== CD34 antigen isoform 2 (Cd34), Rattus norvegicus [B1PLB1] ==

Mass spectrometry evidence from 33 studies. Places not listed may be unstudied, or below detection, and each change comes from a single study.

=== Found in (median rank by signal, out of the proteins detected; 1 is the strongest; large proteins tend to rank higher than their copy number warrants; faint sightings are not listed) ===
• lung: no. 610 of 7600 (2 studies, 440 to 780)
• glomerulus: no. 830 of 6200 (1 study)
• right atrium: no. 1200 of 5700 (1 study)
• left ventricle: no. 1200 of 5400 (1 study)
• left atrium: no. 1300 of 5600 (1 study)
• right ventricle: no. 1300 of 5300 (1 study)
• kidney tubules: no. 1600 of 5900 (1 study)
• frontal cortex: no. 1600 of 5800 (2 studies, 1200 to 2000)
• heart: no. 1500 of 4400 (7 studies, 960 to 2600)
• heart left ventricle: no. 1300 of 3300 (3 studies, 1200 to 1400)
• brain: no. 1900 of 5700 (2 studies, 1900 to 2000)
• cardiomyocytes: no. 1900 of 4000 (1 study)
• hippocampus: no. 3000 of 8500 (2 studies, 1900 to 4200)
• ovary: no. 1600 of 2400 (1 study)
• submandibular gland: no. 2400 of 4700 (1 study)
• neocortex: no. 2000 of 3300 (1 study)
• kidney: no. 3100 of 7300 (3 studies, 1800 to 3200)
• medial prefrontal cortex: no. 2600 of 4500 (1 study)
• cerebral cortex: no. 2500 of 3900 (1 study)
• testis: no. 3000 of 5600 (1 study)
• primitive heart tube: no. 4300 of 7100 (1 study)
• neurointermediate lobe of pituitary: no. 4600 of 7000 (1 study)

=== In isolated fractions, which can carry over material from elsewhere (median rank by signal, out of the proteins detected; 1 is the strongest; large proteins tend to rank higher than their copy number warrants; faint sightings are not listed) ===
• right ventricle, mitochondria: no. 680 of 2500 (1 study)
• frontal cortex, synaptosomes: no. 1900 of 6700 (1 study)

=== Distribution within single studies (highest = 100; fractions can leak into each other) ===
• lung 100, skeletal muscle 17, testis 16, kidney 15
• microvascular fragment spheroids 100, angiotumoroids 13

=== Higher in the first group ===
• angiotumoroids of primary rat breast tumor cells co-cultured with adipose-derived microvascular fragments in low-attachment culture vs spheroids of primary rat breast tumor cells grown in low-attachment culture | angiotumoroid (tumor cells plus microvascular fragments) vs tumor cell spheroid | quantified only in Angiotumoroid (n=4)
• hippocampus of 8.5-month-old male rats | NHE6 knockout vs wild type | 1.5-fold (n=7)
• neonatal rat ventricular myocytes in culture | Tbx18 transduction vs GFP transduction | 1.4-fold (n=5)

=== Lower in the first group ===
• angiotumoroids of primary rat breast tumor cells co-cultured with adipose-derived microvascular fragments in low-attachment culture vs spheroids of rat adipose-derived microvascular fragments grown in low-attachment culture | angiotumoroid (tumor cells plus microvascular fragments) vs microvascular fragment spheroid | 7.5-fold (n=4)

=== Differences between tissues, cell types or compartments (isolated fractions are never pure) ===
• Rattus norvegicus brain | synaptic vesicle fraction vs synaptosome fraction | 7.4-fold higher (n=3)
• femoral bone tissue of rats | defect callus with scaffold vs contralateral bone, diabetic rats, 21 days | 2.6-fold higher (n=4)
• Rattus norvegicus | tubules vs glomeruli, after ex vivo perifusion | 3.4-fold lower (n=3)
• Rattus norvegicus | lung vs kidney | 6.4-fold higher (n=4)